# LTP2-A – Non-specific lipid-transfer protein 2A, Oryza sativa

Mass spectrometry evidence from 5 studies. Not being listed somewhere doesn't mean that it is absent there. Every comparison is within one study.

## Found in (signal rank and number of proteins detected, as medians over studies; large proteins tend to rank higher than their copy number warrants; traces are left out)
  leaf; #290 of 4600 (4 studies, 180 to 1100)
  shoot; #680 of 4300 (1 study)
  shoot (Oryza sativa with Rhizoctonia solani); #720 of 4300 (1 study)
  leaf (Oryza sativa with Magnaporthe oryzae); #700 of 2300 (1 study)